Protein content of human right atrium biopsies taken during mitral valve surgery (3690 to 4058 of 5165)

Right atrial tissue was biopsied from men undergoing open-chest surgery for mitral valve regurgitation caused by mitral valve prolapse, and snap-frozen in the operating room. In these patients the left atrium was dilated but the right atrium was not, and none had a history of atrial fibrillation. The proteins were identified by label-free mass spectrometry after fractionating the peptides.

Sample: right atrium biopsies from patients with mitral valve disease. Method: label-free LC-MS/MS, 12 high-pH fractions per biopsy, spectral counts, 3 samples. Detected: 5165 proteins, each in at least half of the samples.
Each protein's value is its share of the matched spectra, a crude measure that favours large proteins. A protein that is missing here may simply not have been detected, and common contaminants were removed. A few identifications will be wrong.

3690. BROX [Q5VW32]: 23 ppm
3691. MOCS2 [O96007]: 23 ppm
3692. MTNAP1 [Q9BSJ5]: 23 ppm, found in 2 of 3
3693. POFUT2 [Q9Y2G5]: 23 ppm
3694. SH3D19 [Q5HYK7]: 23 ppm
3695. STK4 [Q13043]: 23 ppm, found in 2 of 3
3696. USP19 [O94966]: 23 ppm, found in 2 of 3
3697. CARNS1 [A5YM72]: 23 ppm, found in 2 of 3
3698. PLEKHA2 [Q9HB19]: 23 ppm, found in 2 of 3
3699. EMC10 [Q5UCC4]: 22 ppm
3700. TIMM10B [Q9Y5J6]: 22 ppm
3701. SUN1 [O94901]: 22 ppm, found in 2 of 3
3702. NOP56 [O00567]: 22 ppm, found in 2 of 3
3703. PAK1 [Q13153]: 22 ppm
3704. PRRC2A [P48634]: 22 ppm
3705. CFP [P27918]: 22 ppm
3706. RNF40 [O75150]: 22 ppm
3707. NUDT6 [P53370]: 22 ppm
3708. ZNF622 [Q969S3]: 22 ppm
3709. CWC15 [Q9P013]: 22 ppm
3710. SLC4A1AP [Q9BWU0]: 22 ppm
3711. TRIQK [Q629K1]: 22 ppm, found in 2 of 3
3712. LBR [Q14739]: 22 ppm
3713. CMPK2 [Q5EBM0]: 22 ppm
3714. IRF2BPL [Q9H1B7]: 22 ppm
3715. TIA1 [P31483]: 22 ppm
3716. RTF1 [Q92541]: 22 ppm
3717. NEFH [P12036]: 22 ppm
3718. ITGA3 [P26006]: 22 ppm
3719. DPYSL5 [Q9BPU6]: 22 ppm
3720. CADM2 [Q8N3J6]: 22 ppm
3721. RAB13 [P51153]: 22 ppm
3722. SON [P18583]: 22 ppm
3723. LGALS8 [O00214]: 22 ppm
3724. CRYBG3 [Q68DQ2]: 22 ppm
3725. KBTBD11 [O94819]: 22 ppm
3726. DAPK3 [O43293]: 22 ppm
3727. GOLPH3 [Q9H4A6]: 22 ppm
3728. THEM6 [Q8WUY1]: 22 ppm
3729. CTSL [P07711]: 22 ppm
3730. DKC1 [O60832]: 22 ppm
3731. FYTTD1 [Q96QD9]: 22 ppm
3732. CTSA [P10619]: 22 ppm
3733. ADAMTSL4 [Q6UY14]: 22 ppm
3734. GABARAP [O95166]: 22 ppm
3735. ILKAP [Q9H0C8]: 22 ppm
3736. JAM3 [Q9BX67]: 22 ppm
3737. NCOA7 [Q8NI08]: 22 ppm
3738. UFM1 [P61960]: 22 ppm
3739. PLRG1 [O43660]: 22 ppm, found in 2 of 3
3740. PI4K2A [Q9BTU6]: 22 ppm
3741. YY1 [P25490]: 22 ppm
3742. FCSK [Q8N0W3]: 22 ppm
3743. ZC3H15 [Q8WU90]: 22 ppm
3744. ADISSP [Q9GZN8]: 22 ppm
3745. CHGB [P05060]: 22 ppm
3746. ACP2 [P11117]: 22 ppm
3747. ZFYVE19 [Q96K21]: 22 ppm
3748. RSC1A1 [Q92681]: 22 ppm
3749. SELENOH [Q8IZQ5]: 22 ppm
3750. SRRM1 [Q8IYB3]: 22 ppm
3751. VPS37C [A5D8V6]: 22 ppm
3752. GOSR1 [O95249]: 22 ppm
3753. SUMF2 [Q8NBJ7]: 22 ppm
3754. XRN1 [Q8IZH2]: 22 ppm
3755. C1RL [Q9NZP8]: 22 ppm
3756. CNTN1 [Q12860]: 21 ppm
3757. SART1 [O43290]: 21 ppm
3758. CBX1 [P83916]: 21 ppm
3759. GNAI3 [P08754]: 21 ppm
3760. TXLNA [P40222]: 21 ppm
3761. TMT1A [Q9H8H3]: 21 ppm
3762. EXD2 [Q9NVH0]: 21 ppm
3763. CCDC170 [Q8IYT3]: 21 ppm
3764. NFIX [Q14938]: 21 ppm
3765. GAR1 [Q9NY12]: 21 ppm
3766. PPBP [P02775]: 21 ppm
3767. TRMT11 [Q7Z4G4]: 21 ppm
3768. MAP6 [Q96JE9]: 21 ppm
3769. SNX15 [Q9NRS6]: 21 ppm
3770. TMEM30A [Q9NV96]: 21 ppm
3771. DNAH11 [Q96DT5]: 21 ppm
3772. ARMC6 [Q6NXE6]: 21 ppm
3773. ALKBH5 [Q6P6C2]: 21 ppm
3774. CSNK1D [P48730]: 21 ppm
3775. SMIM13 [P0DJ93]: 21 ppm
3776. MVD [P53602]: 21 ppm
3777. GAS6 [Q14393]: 21 ppm
3778. FAM171A1 [Q5VUB5]: 21 ppm
3779. DYRK1A [Q13627]: 21 ppm
3780. CRMP1 [Q14194]: 21 ppm
3781. SMAD2 [Q15796]: 21 ppm
3782. IGLV7-46 [A0A075B6I9]: 21 ppm
3783. SAMD4A [Q9UPU9]: 21 ppm
3784. FOCAD [Q5VW36]: 21 ppm
3785. PLN [P26678]: 21 ppm
3786. SETD9 [Q8NE22]: 21 ppm
3787. FAU [P62861]: 21 ppm
3788. SNX17 [Q15036]: 21 ppm
3789. USP8 [P40818]: 21 ppm
3790. RTN2 [O75298]: 21 ppm
3791. ELMO1 [Q92556]: 21 ppm
3792. TRIM26 [Q12899]: 21 ppm
3793. CHPT1 [Q8WUD6]: 21 ppm
3794. CCDC88A [Q3V6T2]: 21 ppm
3795. DPYSL4 [O14531]: 21 ppm
3796. CEBPZOS [A8MTT3]: 21 ppm
3797. TMEM41B [Q5BJD5]: 21 ppm
3798. DOHH [Q9BU89]: 21 ppm
3799. UQCR10 [Q9UDW1]: 21 ppm
3800. PECR [Q9BY49]: 21 ppm
3801. SRSF11 [Q05519]: 21 ppm
3802. PPP3CB [P16298]: 21 ppm
3803. SIK3 [Q9Y2K2]: 21 ppm
3804. DDHD2 [O94830]: 21 ppm
3805. GLUL [P15104]: 21 ppm
3806. GIMAP7 [Q8NHV1]: 21 ppm
3807. RAB5A [P20339]: 21 ppm
3808. ZNFX1 [Q9P2E3]: 21 ppm
3809. ENPP4 [Q9Y6X5]: 21 ppm
3810. CNOT4 [O95628]: 21 ppm
3811. PRKAR1B [P31321]: 21 ppm
3812. OTUD7B [Q6GQQ9]: 21 ppm
3813. NAPB [Q9H115]: 21 ppm
3814. CAPN5 [O15484]: 21 ppm
3815. DNAJB12 [Q9NXW2]: 21 ppm
3816. DTD1 [Q8TEA8]: 21 ppm
3817. PSME3IP1 [Q9GZU8]: 21 ppm
3818. CUL4B [Q13620]: 21 ppm
3819. DOCK9 [Q9BZ29]: 21 ppm, found in 2 of 3
3820. CORO7 [P57737]: 21 ppm
3821. SNX4 [O95219]: 21 ppm
3822. RNMT [O43148]: 21 ppm
3823. RAB2B [Q8WUD1]: 21 ppm
3824. CALCOCO2 [Q13137]: 21 ppm
3825. ATG4B [Q9Y4P1]: 21 ppm
3826. TFCP2 [Q12800]: 21 ppm
3827. GSDME [O60443]: 21 ppm
3828. FLAD1 [Q8NFF5]: 21 ppm
3829. CC2D1B [Q5T0F9]: 21 ppm
3830. ENOSF1 [Q7L5Y1]: 21 ppm
3831. PAMR1 [Q6UXH9]: 21 ppm
3832. FUNDC1 [Q8IVP5]: 21 ppm
3833. FNBP1L [Q5T0N5]: 21 ppm, found in 2 of 3
3834. ALS2 [Q96Q42]: 21 ppm
3835. RAB35 [Q15286]: 21 ppm
3836. PARP4 [Q9UKK3]: 21 ppm
3837. HEXA [P06865]: 21 ppm, found in 2 of 3
3838. COG7 [P83436]: 21 ppm, found in 2 of 3
3839. SEC63 [Q9UGP8]: 21 ppm, found in 2 of 3
3840. RAB24 [Q969Q5]: 21 ppm, found in 2 of 3
3841. CARM1 [Q86X55]: 21 ppm, found in 2 of 3
3842. ACAD10 [Q6JQN1]: 21 ppm, found in 2 of 3
3843. RRAGC [Q9HB90]: 21 ppm, found in 2 of 3
3844. RRAGA [Q7L523]: 21 ppm, found in 2 of 3
3845. ATP1B4 [Q9UN42]: 20 ppm, found in 2 of 3
3846. GGA3 [Q9NZ52]: 20 ppm
3847. LPIN3 [Q9BQK8]: 20 ppm
3848. SHOC2 [Q9UQ13]: 20 ppm
3849. H3-7 [Q5TEC6]: 20 ppm
3850. SSPN [Q14714]: 20 ppm
3851. SLIT3 [O75094]: 19 ppm, found in 2 of 3
3852. PKP4 [Q99569]: 19 ppm
3853. COA5 [Q86WW8]: 19 ppm
3854. EHBP1 [Q8NDI1]: 19 ppm
3855. ISLR [O14498]: 19 ppm
3856. IK [Q13123]: 19 ppm
3857. CGN [Q9P2M7]: 19 ppm
3858. TMEM9B [Q9NQ34]: 19 ppm
3859. WASHC2C [Q9Y4E1]: 19 ppm
3860. CPNE8 [Q86YQ8]: 19 ppm
3861. ARHGAP26 [Q9UNA1]: 19 ppm
3862. COLEC12 [Q5KU26]: 19 ppm
3863. MCMBP [Q9BTE3]: 19 ppm
3864. BLOC1S5 [Q8TDH9]: 19 ppm
3865. EPDR1 [Q9UM22]: 19 ppm
3866. LSM5 [Q9Y4Y9]: 19 ppm
3867. NPY [P01303]: 19 ppm
3868. PET100 [P0DJ07]: 19 ppm
3869. VMA22 [Q96NT0]: 19 ppm
3870. GLMN [Q92990]: 19 ppm
3871. NXF1 [Q9UBU9]: 19 ppm
3872. TDG [Q13569]: 19 ppm
3873. RTN3 [O95197]: 19 ppm
3874. SF3B4 [Q15427]: 19 ppm
3875. MAP2 [P11137]: 19 ppm
3876. COMP [P49747]: 19 ppm
3877. XIAP [P98170]: 19 ppm
3878. TMEM256 [Q8N2U0]: 19 ppm
3879. F8A1 [P23610]: 19 ppm
3880. ZC3H14 [Q6PJT7]: 19 ppm
3881. COMMD5 [Q9GZQ3]: 19 ppm
3882. MTMR2 [Q13614]: 19 ppm
3883. PGK2 [P07205]: 19 ppm
3884. MRM3 [Q9HC36]: 19 ppm
3885. BNIP1 [Q12981]: 19 ppm
3886. GNG2 [P59768]: 19 ppm
3887. PPP2R2D [Q66LE6]: 19 ppm
3888. NFIC [P08651]: 19 ppm
3889. SHFL [Q9NUL5]: 19 ppm
3890. PDZD11 [Q5EBL8]: 19 ppm
3891. NUP88 [Q99567]: 19 ppm
3892. LAMTOR4 [Q0VGL1]: 19 ppm
3893. MYCBP [Q99417]: 19 ppm
3894. ARHGAP23 [Q9P227]: 19 ppm
3895. PLTP [P55058]: 19 ppm
3896. STAM2 [O75886]: 19 ppm
3897. MRPL10 [Q7Z7H8]: 19 ppm
3898. DHX36 [Q9H2U1]: 19 ppm
3899. SLC12A6 [Q9UHW9]: 19 ppm
3900. SELENOF [O60613]: 19 ppm
3901. STIM1 [Q13586]: 19 ppm
3902. DMAC2 [Q9NW81]: 19 ppm
3903. FAM118B [Q9BPY3]: 19 ppm
3904. PPL [O60437]: 19 ppm
3905. LYRM9 [A8MSI8]: 19 ppm
3906. CD248 [Q9HCU0]: 19 ppm
3907. SRSF10 [O75494]: 19 ppm
3908. KIF2A [O00139]: 19 ppm
3909. MTMR12 [Q9C0I1]: 19 ppm
3910. HMGCS1 [Q01581]: 19 ppm
3911. PTCD1 [O75127]: 19 ppm
3912. CENPV [Q7Z7K6]: 19 ppm
3913. HABP4 [Q5JVS0]: 19 ppm
3914. NXN [Q6DKJ4]: 19 ppm
3915. EIPR1 [Q53HC9]: 19 ppm
3916. CD300LG [Q6UXG3]: 19 ppm
3917. ZNRD2 [O60232]: 19 ppm
3918. MKLN1 [Q9UL63]: 19 ppm
3919. EIF1AX [P47813]: 19 ppm
3920. SMYD2 [Q9NRG4]: 19 ppm
3921. NCOR1 [O75376]: 19 ppm
3922. MRE11 [P49959]: 19 ppm
3923. EMC3 [Q9P0I2]: 19 ppm
3924. DGUOK [Q16854]: 19 ppm
3925. TNFAIP2 [Q03169]: 19 ppm
3926. MAP3K7 [O43318]: 19 ppm
3927. NUP205 [Q92621]: 19 ppm, found in 2 of 3
3928. POLR2E [P19388]: 19 ppm
3929. DLGAP4 [Q9Y2H0]: 19 ppm
3930. PPP2R5C [Q13362]: 19 ppm
3931. CCDC12 [Q8WUD4]: 19 ppm
3932. MYG1 [Q9HB07]: 19 ppm
3933. KPNA1 [P52294]: 19 ppm
3934. ZNF330 [Q9Y3S2]: 19 ppm
3935. LGALSL [Q3ZCW2]: 19 ppm
3936. TXNIP [Q9H3M7]: 19 ppm
3937. KLC2 [Q9H0B6]: 19 ppm
3938. WIPF2 [Q8TF74]: 19 ppm
3939. OS9 [Q13438]: 19 ppm
3940. DECR2 [Q9NUI1]: 19 ppm
3941. SMAD4 [Q13485]: 19 ppm
3942. CD46 [P15529]: 19 ppm
3943. TAPT1 [Q6NXT6]: 19 ppm
3944. LCN2 [P80188]: 19 ppm
3945. HERC1 [Q15751]: 19 ppm
3946. SSU72 [Q9NP77]: 19 ppm
3947. BECN1 [Q14457]: 19 ppm
3948. MOCS3 [O95396]: 19 ppm
3949. WDR26 [Q9H7D7]: 19 ppm
3950. SAA1 [P0DJI8]: 19 ppm
3951. FOXRED1 [Q96CU9]: 19 ppm
3952. GRB10 [Q13322]: 19 ppm
3953. TBCC [Q15814]: 19 ppm
3954. RNF213 [Q63HN8]: 19 ppm
3955. COMMD2 [Q86X83]: 19 ppm
3956. WDR47 [O94967]: 19 ppm
3957. ITGA8 [P53708]: 19 ppm
3958. ALDH1L2 [Q3SY69]: 19 ppm
3959. STXBP6 [Q8NFX7]: 19 ppm
3960. USP4 [Q13107]: 19 ppm
3961. EIF2B5 [Q13144]: 19 ppm
3962. PRP4K [Q13523]: 19 ppm
3963. SH3PXD2B [A1X283]: 19 ppm
3964. NRDC [O43847]: 19 ppm
3965. EIF4EBP2 [Q13542]: 19 ppm
3966. POPDC2 [Q9HBU9]: 19 ppm
3967. SP100 [P23497]: 19 ppm
3968. VIPAS39 [Q9H9C1]: 19 ppm
3969. RAP2B [P61225]: 19 ppm
3970. RAB22A [Q9UL26]: 19 ppm
3971. GSTM4 [Q03013]: 19 ppm
3972. TOMM40L [Q969M1]: 19 ppm
3973. THBS1 [P07996]: 19 ppm
3974. FAM177A1 [Q8N128]: 19 ppm, found in 2 of 3
3975. AKT2 [P31751]: 19 ppm, found in 2 of 3
3976. PYROXD2 [Q8N2H3]: 19 ppm, found in 2 of 3
3977. MAST4 [O15021]: 19 ppm
3978. CASP1 [P29466]: 19 ppm
3979. CLCN7 [P51798]: 19 ppm
3980. TFB1M [Q8WVM0]: 19 ppm
3981. SASH1 [O94885]: 19 ppm
3982. TAMM41 [Q96BW9]: 19 ppm
3983. NUDT12 [Q9BQG2]: 19 ppm
3984. PDE4DIP [Q5VU43]: 19 ppm
3985. FCGRT [P55899]: 19 ppm
3986. IKBKB [O14920]: 19 ppm, found in 2 of 3
3987. ADCK1 [Q86TW2]: 19 ppm, found in 2 of 3
3988. USP11 [P51784]: 19 ppm, found in 2 of 3
3989. RALGAPB [Q86X10]: 19 ppm
3990. EFHD1 [Q9BUP0]: 19 ppm
3991. CIAO1 [O76071]: 19 ppm
3992. GLB1 [P16278]: 19 ppm
3993. ITCH [Q96J02]: 19 ppm
3994. DUSP23 [Q9BVJ7]: 19 ppm, found in 2 of 3
3995. RAB4B [P61018]: 19 ppm, found in 2 of 3
3996. TNNI3K [Q59H18]: 18 ppm, found in 2 of 3
3997. FNTB [P49356]: 18 ppm, found in 2 of 3
3998. NF1 [P21359]: 18 ppm, found in 2 of 3
3999. ZC3H7B [Q9UGR2]: 18 ppm, found in 2 of 3
4000. CYP51A1 [Q16850]: 18 ppm, found in 2 of 3
4001. SCFD2 [Q8WU76]: 18 ppm, found in 2 of 3
4002. WRNIP1 [Q96S55]: 17 ppm, found in 2 of 3
4003. PIGBOS1 [A0A0B4J2F0]: 17 ppm
4004. NPR3 [P17342]: 17 ppm, found in 2 of 3
4005. PRKG2 [Q13237]: 17 ppm
4006. EBAG9 [O00559]: 17 ppm
4007. UCK1 [Q9HA47]: 17 ppm
4008. UBE2D2 [P62837]: 17 ppm
4009. LEMD3 [Q9Y2U8]: 17 ppm
4010. AFG2A [Q8NB90]: 17 ppm
4011. CHCHD5 [Q9BSY4]: 17 ppm
4012. IGLV4-69 [A0A075B6H9]: 17 ppm
4013. MICU1 [Q9BPX6]: 17 ppm
4014. TMF1 [P82094]: 17 ppm
4015. GAB1 [Q13480]: 17 ppm
4016. NECTIN2 [Q92692]: 17 ppm
4017. IGHV2-70D [A0A0C4DH43]: 17 ppm
4018. GGA2 [Q9UJY4]: 17 ppm
4019. IL16 [Q14005]: 17 ppm
4020. TCF25 [Q9BQ70]: 17 ppm
4021. DDX19B [Q9UMR2]: 17 ppm
4022. NUP35 [Q8NFH5]: 17 ppm
4023. UBL7 [Q96S82]: 17 ppm
4024. SEC61G [P60059]: 17 ppm
4025. KAT8 [Q9H7Z6]: 17 ppm
4026. JMY [Q8N9B5]: 17 ppm
4027. AGPS [O00116]: 17 ppm
4028. TSPAN7 [P41732]: 17 ppm
4029. DNASE2 [O00115]: 17 ppm
4030. PEAK1 [Q9H792]: 17 ppm
4031. LSM1 [O15116]: 17 ppm
4032. ACADL [P28330]: 17 ppm
4033. GALNT2 [Q10471]: 17 ppm
4034. LAMP2 [P13473]: 17 ppm
4035. GRK5 [P34947]: 17 ppm
4036. IGFBP4 [P22692]: 17 ppm
4037. PCTP [Q9UKL6]: 17 ppm
4038. SCAF4 [O95104]: 17 ppm
4039. DTX3L [Q8TDB6]: 17 ppm
4040. MYO9B [Q13459]: 17 ppm
4041. IGKV3D-15 [A0A087WSY6]: 17 ppm
4042. RNF7 [Q9UBF6]: 17 ppm
4043. HGH1 [Q9BTY7]: 17 ppm
4044. TM9SF2 [Q99805]: 17 ppm
4045. RBMS3 [Q6XE24]: 17 ppm
4046. SEPSECS [Q9HD40]: 17 ppm
4047. BOD1L1 [Q8NFC6]: 17 ppm
4048. JAM2 [P57087]: 17 ppm
4049. MTRF1 [O75570]: 17 ppm
4050. RAC2 [P15153]: 17 ppm
4051. SYT1 [P21579]: 17 ppm
4052. PPDPF [Q9H3Y8]: 17 ppm
4053. IL1R2 [P27930]: 17 ppm
4054. CRTAC1 [Q9NQ79]: 17 ppm
4055. HSBP1 [O75506]: 17 ppm
4056. IRF3 [Q14653]: 17 ppm
4057. SST [P61278]: 17 ppm
4058. NAP1L5 [Q96NT1]: 17 ppm